XP_005661508.1 vesicular integral-membrane protein VIP36 isoform X1, Sus scrofa

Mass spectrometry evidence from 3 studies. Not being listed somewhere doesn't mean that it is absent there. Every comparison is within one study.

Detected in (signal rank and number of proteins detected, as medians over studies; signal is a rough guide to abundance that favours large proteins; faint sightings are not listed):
* muscle satellite cells  rank 1100 of 2700 (1 study)
* heart  rank 1000 of 1700 (1 study)
* skeletal muscle (thigh)  rank 1100 of 1700 (1 study)